## tRNA dimethylallyltransferase 9 (IPT9) in Arabidopsis thaliana [Q9C5J6]

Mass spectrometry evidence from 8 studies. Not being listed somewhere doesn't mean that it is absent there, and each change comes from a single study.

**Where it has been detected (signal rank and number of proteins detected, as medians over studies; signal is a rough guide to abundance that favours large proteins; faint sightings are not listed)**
seedling; #3000 of 4900 (5 studies, 1300 to 3600)
whole plant; #4400 of 7700 (2 studies, 2500 to 6200)

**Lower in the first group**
Cvi-0 vs Col-0, imbibed seeds, monosomal fraction, in seeds of Arabidopsis thaliana accession Cvi-0 vs seeds of Arabidopsis thaliana accession Col-0: 3.2x (n=3)
150 mM NaCl for 2 days vs untreated, in Col-0, in seedlings of Arabidopsis thaliana Col-0: 2.5x (n=3)
carbon starvation vs control with carbon, in Arabidopsis thaliana Col-0 plants: 7.3x (n=4)
nitrogen starvation vs control with nitrogen, in Arabidopsis thaliana Col-0 plants: 13x (n=4)
carbon starvation vs control with carbon, in atg5 knockout, in Arabidopsis thaliana plants: quantified only in atg5 control (n=4)
nitrogen starvation vs control with nitrogen, in atg5 knockout, in Arabidopsis thaliana plants: quantified only in atg5 control (n=4); this study has 3 more such comparisons